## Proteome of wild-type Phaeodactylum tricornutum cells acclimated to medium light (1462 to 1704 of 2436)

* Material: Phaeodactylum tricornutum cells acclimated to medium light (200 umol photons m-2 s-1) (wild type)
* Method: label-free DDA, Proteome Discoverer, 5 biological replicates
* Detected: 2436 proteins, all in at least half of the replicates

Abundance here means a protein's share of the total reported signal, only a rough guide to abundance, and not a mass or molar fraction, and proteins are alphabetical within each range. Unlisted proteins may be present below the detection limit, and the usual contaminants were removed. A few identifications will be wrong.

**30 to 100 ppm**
GDP-L-fucose synthase (Phatr2_15125) [B7G7K4]; GTP-binding protein EngA (Phatr2_17172) [B7FRD0]; J domain-containing protein (Phatr2_18036) [B7FRV0]; MHD domain-containing protein (Phatr2_18142) [B7FSB1]; glutamine--tRNA ligase (Phatr2_27385) [B7FYY2]; Mitochondrial import inner membrane translocase subunit TIM50 (Phatr2_3171) [B7FP04]; Uncharacterized protein (Phatr2_32031) [B7FQ09]; Secreted protein (Phatr2_34157) [B7FUW4]; Ribosomal protein L46 N-terminal domain-containing protein (Phatr2_37579) [B7G362]; Plus3 domain-containing protein (Phatr2_38931) [B7G787]; submitted name: Phytoene synthase (Phatr2_41878) [B7FVW3]; Uncharacterized protein (Phatr2_43123) [B7FQQ2].
Uncharacterized protein (Phatr2_43146) [B7FQS7]; RRM domain-containing protein (Phatr2_46145) [B7G077]; Prolyl endopeptidase (Phatr2_46548) [B7G1L4]; Integrase catalytic domain-containing protein (Phatr2_47650) [B7G9J5]; DUF3598 domain-containing protein (Phatr2_48208) [B7G6C4]; submitted name: Lupus la protein (Phatr2_48875) [B7G8P2]; ADP,ATP carrier protein (Phatr2_49533) [B7GAX8]; SEC63 domain-containing protein (Phatr2_49738) [B7GBQ7]; NADP-dependent oxidoreductase domain-containing protein (Phatr2_49777) [B7GBV3]; Uncharacterized protein (Phatr2_49951) [B7GCF0]; Riboflavin kinase (Phatr2_52223) [B7G3A9]; AP complex subunit sigma (Phatr2_54935) [B7G7W3].
submitted name: Glucoamylase (Phatr2_55004) [B7G9L6]; submitted name: Caltractin (Phatr2_6974) [B5Y4Q9]; Adenylate kinase (Phatr2_7072) [B7G2T4]; DUF1731 domain-containing protein (Phatr2_9246) [B7FPL8]; Uncharacterized protein (Phatr3_EG02523) [B7G3H8]; Lon protease homolog, mitochondrial (PHATRDRAFT_18202) [B7FSL4]; Protein arginine N-methyltransferase domain-containing protein (PHATRDRAFT_54710) [B7G3R9].

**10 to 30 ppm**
Mannose-6-phosphate isomerase (Phatr2_10693) [B7FTI5]; 3-oxoacyl-[acyl-carrier-protein] reductase (Phatr2_11192) [B7FV07]; Guanylate kinase (Phatr2_11281) [B7FVM9]; DNA-directed RNA polymerase subunit beta (Phatr2_11441) [B7FVG3]; Serine/threonine protein phosphatase 2A regulatory subunit (Phatr2_11741) [B7FWA9]; DUF1092 family protein (Phatr2_11792) [B7FWA7]; Uncharacterized protein (Phatr2_11956) [B7FYE7]; Methionine aminopeptidase (Phatr2_12595) [B7FZY9]; Methyltransferase type 11 domain-containing protein (Phatr2_13313) [B5Y3G7].
C2H2-type domain-containing protein (Phatr2_13505) [B5Y3C3]; GAE domain-containing protein (Phatr2_13511) [B5Y3G8]; submitted name: Flavodoxin (Phatr2_13706) [B7G203]; submitted name: Pyrophosphate-dependent phosphofructose kinase (Phatr2_14284) [B7G4J8]; 50S ribosomal protein L13 (Phatr2_14713) [B7G694]; Tryptophanyl-tRNA synthetase (Phatr2_15595) [B7G8X9]; AAA+ ATPase domain-containing protein (Phatr2_16182) [B7GBW5]; 3-hydroxy-3-methylglutaryl coenzyme A synthase (Phatr2_16649) [B7GD05]; PUA domain-containing protein (Phatr2_16787) [B7GDR8].
Histidine--tRNA ligase (Phatr2_16944) [B7GE55]; Glutamine--tRNA ligase (Phatr2_16963) [B7GE88]; submitted name: Regulatory proteasome non-atpase subunit 8 (Phatr2_17259) [B7FRP2]; Uncharacterized protein (Phatr2_17276) [B7FNR9]; Electron transfer flavoprotein subunit beta (Phatr2_17860) [B7FQS4]; Coatomer subunit epsilon (Phatr2_19093) [B7FUJ7]; Uncharacterized protein (Phatr2_21420) [B7G2T3]; Arf-GAP domain-containing protein (Phatr2_21791) [B7G4D3]; DNA-directed RNA polymerases I, II, and III subunit RPABC3 (Phatr2_22597) [B7G7Y8].
ATPase ASNA1 homolog (Phatr2_22896) [B7G933]; Pyruvate kinase (Phatr2_22913) [B7G961]; Peptidylprolyl isomerase (Phatr2_23489) [B7GBW6]; submitted name: Precursor of phosphorylase udp-glucose diphosphorylase (Phatr2_23639) [B7GCG1]; Mitochondrial carrier protein (Phatr2_23672) [B7GCN7]; Importin N-terminal domain-containing protein (Phatr2_24186) [B7GEG3]; SKI-interacting protein SKIP SNW domain-containing protein (Phatr2_26061) [B7FTX4]; SUMO-conjugating enzyme UBC9 (Phatr2_27762) [B7G0L5]; V-type proton ATPase subunit a (Phatr2_28794) [B7G3I2].
Serine-threonine kinase receptor-associated protein (Phatr2_29212) [B7G5M1]; Urea amidohydrolase (Phatr2_29702) [B7G7W5]; Urate oxidase (Phatr2_29736) [B7G802]; L-aspartate oxidase (Phatr2_30807) [B7GCP4]; LMBR1-like membrane protein (Phatr2_30810) [B7GCP5]; PX domain-containing protein (Phatr2_3137) [B7FY79]; Uncharacterized protein (Phatr2_31620) [B7FNV7]; Nudix hydrolase domain-containing protein (Phatr2_31704) [B7FP42]; Uncharacterized protein (Phatr2_31810) [B7FPE6].
Nucleolar complex protein 2 (Phatr2_32036) [B7FQ14]; Methyltransferase domain-containing protein (Phatr2_32132) [B7FQB0]; Translation elongation factor EF1B beta/delta subunit guanine nucleotide exchange domain-containing protein (Phatr2_32531) [B7FRX3]; Large ribosomal subunit protein bL25 L25 domain-containing protein (Phatr2_32845) [B7FST1]; Uncharacterized protein (Phatr2_33007) [B7FT92]; Methyltransferase type 11 domain-containing protein (Phatr2_33530) [B5Y5J4]; DUF547 domain-containing protein (Phatr2_34028) [B7FUI8]; Uncharacterized protein (Phatr2_34295) [B7FVM5]; Uncharacterized protein (Phatr2_34630) [B7FW87].
Indole-3-glycerol-phosphate synthase (Phatr2_35057) [B7FXG0]; Sm protein B (Phatr2_35063) [B7FXG6]; submitted name: Heat shock protein Hsp20 (Phatr2_35158) [B7FXQ8]; PDZ domain-containing protein (Phatr2_35876) [B7FZH8]; Uncharacterized protein (Phatr2_36529) [B7G1L6]; ATP-grasp domain-containing protein (Phatr2_37283) [B7G2N1]; RCC1-like domain-containing protein (Phatr2_39304) [B7G898]; Uncharacterized protein (Phatr2_39734) [B7G9H1]; Methyltransferase domain-containing protein (Phatr2_39940) [B7GA15].
Tryptophanyl-tRNA synthetase (Phatr2_40901) [B7GCQ6]; Saccharopine dehydrogenase NADP binding domain-containing protein (Phatr2_41409) [B7GE54]; Uncharacterized protein (Phatr2_41745) [B7FSM6]; AAA+ ATPase domain-containing protein (Phatr2_41778) [B5Y4I5]; Conserved virulence factor B-like winged helix domain-containing protein (Phatr2_42428) [B7FR94]; Uncharacterized protein (Phatr2_42457) [B7FRD4]; Small-subunit processome Utp21 domain-containing protein (Phatr2_42495) [B7FRH6]; ABM domain-containing protein (Phatr2_42523) [B7FRK6]; SET domain-containing protein (Phatr2_42606) [B7FNW8].
Uncharacterized protein (Phatr2_42697) [B7FP81]; Ankyrin repeat protein (Phatr2_42720) [B7FPA9]; Uncharacterized protein (Phatr2_42818) [B7FPN6]; Uncharacterized protein (Phatr2_43105) [B7FQM6]; DUF4168 domain-containing protein (Phatr2_43124) [B7FQQ3]; NADP-dependent oxidoreductase domain-containing protein (Phatr2_43140) [B7FQS2]; CW-type domain-containing protein (Phatr2_43179) [B7FQW9]; Myosin motor domain-containing protein (Phatr2_432) [B7FVW7]; Limiting CO2-inducible protein B/C beta carbonyic anhydrase domain-containing protein (Phatr2_43232) [B7FR27].
Uncharacterized protein (Phatr2_43348) [B7FRY4]; Serine aminopeptidase S33 domain-containing protein (Phatr2_43352) [B7FRY8]; Chorismate synthase (Phatr2_43429) [B7FS76]; Protein kinase domain-containing protein (Phatr2_43486) [B7FSD9]; Helicase-associated domain-containing protein (Phatr2_43489) [B7FSE1]; submitted name: RAD23 (Phatr2_43564) [B7FSN5]; U3 small nucleolar RNA-associated protein 15 C-terminal domain-containing protein (Phatr2_43713) [B7FT74]; Rubisco accumulation factor 1 C-terminal domain-containing protein (Phatr2_43743) [B7FTB2]; Helicase-associated domain-containing protein (Phatr2_43808) [B5Y4D8].
UDENN domain-containing protein (Phatr2_44023) [B5Y541]; MPN domain-containing protein (Phatr2_44044) [B5Y563]; UBX domain-containing protein (Phatr2_44122) [B5Y5E9]; 1-alkyl-2-acetylglycerophosphocholine esterase (Phatr2_44153) [B5Y5I4]; MICOS complex subunit (Phatr2_44249) [B5Y5V7]; CRAL-TRIO domain-containing protein (Phatr2_44341) [B7FTS0]; Uncharacterized protein (Phatr2_44386) [B7FTX5]; NAD-dependent epimerase/dehydratase domain-containing protein (Phatr2_44401) [B7FTZ2]; Uncharacterized protein (Phatr2_44423) [B7FU18].
Uncharacterized protein (Phatr2_44430) [B7FU28]; Small ribosomal subunit protein mS35 mitochondrial conserved domain-containing protein (Phatr2_44449) [B7FU56]; Aspartyl/asparaginy/proline hydroxylase domain-containing protein (Phatr2_44473) [B7FU87]; DUF1995 domain-containing protein (Phatr2_44529) [B7FUF0]; Bromo domain-containing protein (Phatr2_44609) [B7FUN5]; Uncharacterized protein (Phatr2_44643) [B7FUS7]; Uncharacterized protein (Phatr2_44908) [B7FW30]; Transmembrane protein (Phatr2_44926) [B7FW49]; NADH:ubiquinone oxidoreductase intermediate-associated protein 30 domain-containing protein (Phatr2_44936) [B7FW60].
Nuclear pore localisation protein NPL4 C-terminal domain-containing protein (Phatr2_45135) [B7FWK3]; CS domain-containing protein (Phatr2_45182) [B7FWR6]; TNase-like domain-containing protein (Phatr2_45339) [B7FXC3]; RRM domain-containing protein (Phatr2_45356) [B7FXE3]; Uncharacterized protein (Phatr2_45565) [B7FY40]; Uncharacterized protein (Phatr2_45689) [B7FYJ4]; Beta-catenin-like protein 1 N-terminal domain-containing protein (Phatr2_45809) [B7FYR5]; submitted name: Zeaxanthin epoxidase (Phatr2_45845) [B7FYW4]; Uncharacterized protein (Phatr2_46022) [B7FZT0].
Uncharacterized protein (Phatr2_46301) [B7G0S0]; Uncharacterized protein (Phatr2_46402) [B7G135]; SHSP domain-containing protein (Phatr2_46448) [B7G195]; BSD domain-containing protein (Phatr2_46484) [B7G1E0]; YtoQ family protein (Phatr2_46550) [B7G1L9]; Cell division control protein 73 C-terminal domain-containing protein (Phatr2_46600) [B7G1T7]; Ubiquitin-like domain-containing protein (Phatr2_46673) [B5Y3E8]; Uncharacterized protein (Phatr2_46675) [B5Y3F0]; Gfo/Idh/MocA-like oxidoreductase N-terminal domain-containing protein (Phatr2_46694) [B5Y3H3].
Nucleolar protein 14 (Phatr2_46837) [B5Y3X7]; ABC1 atypical kinase-like domain-containing protein (Phatr2_46850) [B5Y3Z3]; Uncharacterized protein (Phatr2_46888) [B5Y437]; Succinate dehydrogenase [ubiquinone] cytochrome b small subunit (Phatr2_46991) [B7G228]; U3 small nucleolar ribonucleoprotein protein MPP10 (Phatr2_46994) [B7G232]; Conserved oligomeric Golgi complex subunit 1 (Phatr2_47184) [B7G2S4]; Letm1 RBD domain-containing protein (Phatr2_47193) [B7G2T6]; Exocyst subunit Exo70 family protein (Phatr2_47327) [B7G2Z1]; Signal recognition particle SRP54 subunit M-domain domain-containing protein (Phatr2_47338) [B7G302].
Uncharacterized protein (Phatr2_47649) [B7G4E5]; RRM domain-containing protein (Phatr2_47737) [B7G4Q6]; Uncharacterized protein (Phatr2_48010) [B7G5N4]; Uncharacterized protein (Phatr2_48058) [B7G5U9]; submitted name: Carnitine o-acetyltransferase (Phatr2_48078) [B7G5X2]; Alpha-soluble NSF attachment protein (Phatr2_48103) [B7G602]; Dihydroorotate dehydrogenase (fumarate) (Phatr2_48112) [B7G610]; Indole-3-glycerol-phosphate synthase (Phatr2_48186) [B7G698]; Uncharacterized protein (Phatr2_48263) [B7G6J3].
Uncharacterized protein (Phatr2_48308) [B7G6P5]; Protein HGH1 homolog (Phatr2_48410) [B7G714]; submitted name: Precursor of desaturase omega-6 desaturase (Phatr2_48423) [B7G730]; Uncharacterized protein (Phatr2_48476) [B7G799]; Subtilisin (Phatr2_48495) [B7G7C7]; Cyclopropane-fatty-acyl-phospholipid synthase (Phatr2_48517) [B7G7J1]; Uncharacterized protein (Phatr2_48686) [B7G7D1]; Uncharacterized protein (Phatr2_48692) [B7G7D9]; Peptidase M50 domain-containing protein (Phatr2_48723) [B7G855].
Uncharacterized protein (Phatr2_49160) [B7G9P4]; CRAL-TRIO domain-containing protein (Phatr2_49248) [B7G9Z5]; Uncharacterized protein (Phatr2_49425) [B7GAJ5]; Procollagen-proline 4-dioxygenase (Phatr2_49523) [B7GAW7]; ELMO domain-containing protein (Phatr2_49860) [B7GC38]; HMG box domain-containing protein (Phatr2_49937) [B7GCD4]; DEUBAD domain-containing protein (Phatr2_49969) [B7GCG8]; Uncharacterized protein (Phatr2_49974) [B7GCH4]; Glutathione gamma-glutamylcysteinyltransferase (Phatr2_50006) [B7GCL1].
Matrin-type domain-containing protein (Phatr2_50130) [B7GD23]; Uncharacterized protein (Phatr2_50499) [B7GEA5]; Srp40 C-terminal domain-containing protein (Phatr2_50527) [B7GED9]; SAP domain-containing protein (Phatr2_50546) [B7GEG1]; RuvB-like helicase (Phatr2_50825) [B7FUZ3]; submitted name: Alpha subunit of glucosidase (Phatr2_50836) [B7FVT3]; Diadenosine tetraphosphate synthetase (Phatr2_50885) [B7FXK7]; Serine/threonine-protein phosphatase (Phatr2_51017) [B7G1Y4]; Histone deacetylase (Phatr2_51026) [B7G263].
Leucyl-tRNA synthetase (Phatr2_51120) [B7G661]; Uncharacterized protein (Phatr2_52325) [B7G5Q0]; Succinate dehydrogenase [ubiquinone] iron-sulfur subunit, mitochondrial (Phatr2_52539) [B7GA40]; Glutamyl-tRNA reductase (Phatr2_54134) [B7FT63]; MHD domain-containing protein (Phatr2_54375) [B7FX21]; submitted name: Glyceraldehyde-3-phosphate dehydrogenase (Phatr2_54378) [B7FX46]; submitted name: Formidase (Phatr2_54476) [B7FYS6]; submitted name: Acyl desaturase (Phatr2_55137) [B7GCV0]; Thylakoid lumenal 17.4 kDa protein, chloroplastic (Phatr2_55176) [B7GDP8].
Dolichyl-diphosphooligosaccharide--protein glycotransferase (Phatr2_55197) [B7GE38]; Rho-GAP domain-containing protein (Phatr2_573) [B7FSY9]; Chlorophyll a-b binding protein, chloroplastic (Phatr2_6062) [B7G6S9]; Shikimate kinase (Phatr2_6807) [B7GAC8]; Shikimate dehydrogenase (NADP(+)) (Phatr2_7664) [B7FY07]; ENTH domain-containing protein (Phatr2_8741) [B7FR72]; submitted name: Precursor of cyclase lycopene beta cyclase (Phatr2_8835) [B7FNX5]; Peptidylprolyl isomerase (Phatr2_8940) [B7FPA6]; submitted name: Thioredoxin o (Phatr2_9164) [B7FP57].
Mitochondrial inner membrane protease subunit (Phatr2_9241) [B7FR53]; Protein translocase subunit SecA (Phatr2_9327) [B7FNY2]; Exocyst complex component Sec10-like alpha-helical bundle domain-containing protein (Phatr3_EG02431) [B7G909]; Beta-adaptin appendage C-terminal subdomain domain-containing protein (Phatr3_EG02517) [B7G374]; Transcription elongation factor SPT5 (Phatr3_EG02522) [B7G376]; CMP/dCMP-type deaminase domain-containing protein (Phatr3_EG02528) [B7G1W7]; Uncharacterized protein (Phatr3_EG02565) [B7GAU8]; Uncharacterized protein (Phatr3_EG02617) [B7GE47]; submitted name: 2-phosphoglycolate phosphatase (PHATRDRAFT_bd1186) [B7S3Q2].
Peptidylprolyl isomerase (PHATRDRAFT_bd1189) [B7S3Q3]; SGNH hydrolase-type esterase domain-containing protein (PHATRDRAFT_bd1603) [B7S3S6]; Pre-mRNA-processing factor 19 (PHATRDRAFT_bd1638) [B7S3Y6]; submitted name: Peroxidase domain-containing protein (PHATRDRAFT_bd1645) [B7S401]; 1-deoxy-D-xylulose-5-phosphate synthase (PHATRDRAFT_bd1689) [B7S452]; Uncharacterized protein (PHATRDRAFT_bd218) [B7S3X0]; HMA domain-containing protein (PHATRDRAFT_bd391) [B7S3R6]; Acetyl-coenzyme A synthetase (PHATRDRAFT_bd645) [B7S3P0]; 26S proteasome non-ATPase regulatory subunit 9 (PHATRDRAFT_bd706) [B7S428].
Proteasome subunit beta (PHATRDRAFT_bd866) [B7S3T6]; DNA-directed RNA polymerase subunit beta (rpoB) [A0T0D7]; DNA-directed RNA polymerase subunit beta'' (rpoC2) [A0T0D9]; submitted name: Iron-sulfur cluster formation ABC transporter (YP_874419.1) [A0T0E4]; AAA domain-containing protein (YP_874442.1) [A0T0G7].